sdpn-1 (SynDaPiN (Synaptic dynamin binding protein) homolog) in Caenorhabditis elegans [Q09989]

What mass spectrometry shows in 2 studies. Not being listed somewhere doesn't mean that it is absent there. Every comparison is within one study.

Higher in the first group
- adult day 12 vs adult day 2, both control RNAi [whole adult Caenorhabditis elegans worms fed E. coli HT115]: 2.9× (n=5)

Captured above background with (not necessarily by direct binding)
- Sip1 pull-down vs pre-immune serum control, at 20 °C [antiserum co-immunoprecipitations from lysate of mixed-stage Caenorhabditis elegans worms]: quantified only in Sip1 20 °C (n=3)
- Sip1 pull-down vs pre-immune serum control, at 37 °C [antiserum co-immunoprecipitations from lysate of mixed-stage Caenorhabditis elegans worms]: 22× (n=3)
- Hsp16.2 pull-down vs pre-immune serum control, at 37 °C [antiserum co-immunoprecipitations from lysate of mixed-stage Caenorhabditis elegans worms]: 17× (n=3)